**BT_1580 – Lactoylglutathione lyase, Bacteroides thetaiotaomicron [Q8A7E4]**

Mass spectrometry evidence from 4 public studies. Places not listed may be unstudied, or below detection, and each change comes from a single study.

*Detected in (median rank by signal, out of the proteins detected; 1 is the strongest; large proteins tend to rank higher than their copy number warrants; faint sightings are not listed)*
- cultured cells (Bacteroides thetaiotaomicron with Agathobacter rectalis) — rank 560 of 2000 (1 study)
- cultured cells — rank 630 of 1900 (4 studies, 490 to 920)

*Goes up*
- BT1221 (G6PDH) deletion vs wild type — whole cells of Bacteroides thetaiotaomicron VPI-5482 — 2.2× (n=6)
- rokA (glucokinase) deletion vs wild type — whole cells of Bacteroides thetaiotaomicron VPI-5482 — 1.7× (n=5)